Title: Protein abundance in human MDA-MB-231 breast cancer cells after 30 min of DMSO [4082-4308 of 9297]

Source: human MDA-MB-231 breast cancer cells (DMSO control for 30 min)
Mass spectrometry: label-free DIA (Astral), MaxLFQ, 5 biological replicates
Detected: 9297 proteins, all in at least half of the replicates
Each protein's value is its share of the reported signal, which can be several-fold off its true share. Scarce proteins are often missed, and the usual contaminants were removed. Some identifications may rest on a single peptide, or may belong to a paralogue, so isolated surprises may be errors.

TAMM41: 18 ppm; RCN3: 18 ppm; HSD17B7: 18 ppm; PPP6R2: 18 ppm; PIP4K2B: 18 ppm; MED19: 18 ppm; POLE4: 18 ppm; SELENBP1: 18 ppm; C19orf12: 18 ppm; FDX2: 18 ppm; MT-CYB: 18 ppm; BABAM2: 18 ppm; NADK2: 18 ppm; RNMT: 18 ppm.
PUS1: 18 ppm; MED14: 18 ppm; COX6B1: 18 ppm; QSOX1: 18 ppm; LAMTOR4: 18 ppm; SPG7: 18 ppm; ANAPC2: 18 ppm; NDUFAF3: 18 ppm; NIPA1: 18 ppm; PPIP5K2: 18 ppm; MAN2A2: 18 ppm; ELP5: 18 ppm; C19orf53: 18 ppm; CHD2: 18 ppm.
SPAG5: 18 ppm; RBM6: 18 ppm; ITSN1: 18 ppm; PDLIM2: 18 ppm; CEMIP: 18 ppm; RSRC1: 18 ppm; FCGRT: 18 ppm; BTN2A1: 18 ppm; TECPR1: 18 ppm; RAF1: 18 ppm; LAMB3: 18 ppm; SAP30: 18 ppm; VPS36: 18 ppm; GPC1: 18 ppm.
UBE2Q1: 18 ppm; RNF40: 18 ppm; C1D: 18 ppm; PI4KA: 18 ppm; NFYB: 18 ppm; NAPRT: 18 ppm; TYMP: 18 ppm; HEATR3: 18 ppm; ANKRD50: 18 ppm; GOSR1: 18 ppm; RARS2: 18 ppm; UCKL1: 18 ppm; PDIA5: 18 ppm; GSTT1: 18 ppm.
C7orf25: 18 ppm; HEG1: 18 ppm; STX8: 18 ppm; HAUS6: 18 ppm; CMC2: 18 ppm; CENPV: 18 ppm; TIMP2: 18 ppm; CHCHD6: 18 ppm; NSL1: 18 ppm; ZFYVE19: 18 ppm; DCXR: 18 ppm; LAMTOR2: 18 ppm; BRD9: 18 ppm; OSBPL10: 18 ppm.
ZNF593: 18 ppm; GPALPP1: 17 ppm; SPG21: 17 ppm; MED18: 17 ppm; RABEP2: 17 ppm; CPNE8: 17 ppm; TRAPPC12: 17 ppm; PPP3CB: 17 ppm; NAT1: 17 ppm; KYAT1: 17 ppm; B3GLCT: 17 ppm; ANKRD17: 17 ppm; TMEM230: 17 ppm; MRPL22: 17 ppm.
ARMC9: 17 ppm; RUFY2: 17 ppm; CDC34: 17 ppm; MAP2: 17 ppm; GMPR: 17 ppm; KANK2: 17 ppm; PRPF38A: 17 ppm; AIDA: 17 ppm; PCBD2: 17 ppm; ERCC3: 17 ppm; SLC39A9: 17 ppm; VMA22: 17 ppm; STAP2: 17 ppm; METTL2B: 17 ppm.
THOC6: 17 ppm; MICU1: 17 ppm; PNKP: 17 ppm; BAG1: 17 ppm; TKFC: 17 ppm; METTL3: 17 ppm; SNTA1: 17 ppm; LRP10: 17 ppm; CHUK: 17 ppm; PUDP: 17 ppm; LRRC42: 17 ppm; HTT: 17 ppm; EIF2AK4: 17 ppm; USP48: 17 ppm.
SMARCB1: 17 ppm; REPS2: 17 ppm; ZSCAN18: 17 ppm; FNDC3B: 17 ppm; TARS2: 17 ppm; RNF14: 17 ppm; ACSS1: 17 ppm; FNTB: 17 ppm; CGGBP1: 17 ppm; PARP10: 17 ppm; APPL2: 17 ppm; BLOC1S5: 17 ppm; TSPAN4: 17 ppm; DNTTIP1: 17 ppm.
ASCC2: 17 ppm; DOCK5: 17 ppm; GPHN: 17 ppm; PAK4: 17 ppm; CDK4: 17 ppm; FAM32A: 17 ppm; COG8: 17 ppm; WASHC2A: 17 ppm; SUGP2: 17 ppm; CDK12: 17 ppm; RPRD2: 17 ppm; UEVLD: 17 ppm; RPP38: 17 ppm; TMSB10: 17 ppm.
ZC3H11A: 17 ppm; ASPSCR1: 17 ppm; DGLUCY: 17 ppm; PIK3C3: 17 ppm; SAMD9: 17 ppm; NDC1: 17 ppm; CEP43: 17 ppm; CHEK1: 17 ppm; VPS13A: 17 ppm; ARHGEF6: 17 ppm; KIAA1671: 17 ppm; RNF13: 17 ppm; COG3: 17 ppm; XPO6: 17 ppm.
IL6ST: 17 ppm; SNX24: 17 ppm; GOLT1B: 17 ppm; POLA1: 17 ppm; ASDURF: 17 ppm; TNFRSF12A: 17 ppm; FLAD1: 17 ppm; NMRAL1: 17 ppm; SAV1: 17 ppm; DICER1: 17 ppm; FBXL15: 17 ppm; VPS37B: 17 ppm; DHRS11: 17 ppm; RBM33: 17 ppm.
PI4KB: 17 ppm; MPHOSPH8: 17 ppm; TMT1B: 17 ppm; MROH1: 17 ppm; PTPRA: 17 ppm; RAB11FIP1: 17 ppm; ARAF: 17 ppm; COG6: 17 ppm; WARS2: 17 ppm; EP300: 17 ppm; CIT: 17 ppm; ZDHHC5: 17 ppm; LARS2: 17 ppm; AKAP1: 17 ppm.
ATE1: 17 ppm; RAB4A: 17 ppm; RMDN3: 17 ppm; ABCB7: 17 ppm; ASAP2: 16 ppm; C2orf49: 16 ppm; MCAT: 16 ppm; MSRB2: 16 ppm; EFL1: 16 ppm; BRI3BP: 16 ppm; EVI5: 16 ppm; ANKMY2: 16 ppm; MLYCD: 16 ppm; EVI2B: 16 ppm.
PIK3C2A: 16 ppm; NT5C3B: 16 ppm; LDLRAP1: 16 ppm; ANAPC10: 16 ppm; PANK4: 16 ppm; AHR: 16 ppm; MED20: 16 ppm; RMND5A: 16 ppm; SNX18: 16 ppm; SRBD1: 16 ppm; SMARCA2: 16 ppm; KIF13B: 16 ppm; DNM1: 16 ppm; TMEM106B: 16 ppm.
MTMR12: 16 ppm; FAM177A1: 16 ppm; ZBTB8OS: 16 ppm; NCAPD3: 16 ppm; APOOL: 16 ppm; OSBPL6: 16 ppm; STX17: 16 ppm; SLU7: 16 ppm; VIRMA: 16 ppm; C5orf22: 16 ppm; NUDT16: 16 ppm; TMEM258: 16 ppm; PTPN6: 16 ppm; VPS50: 16 ppm.
COG5: 16 ppm; GRK2: 16 ppm; SP2: 16 ppm.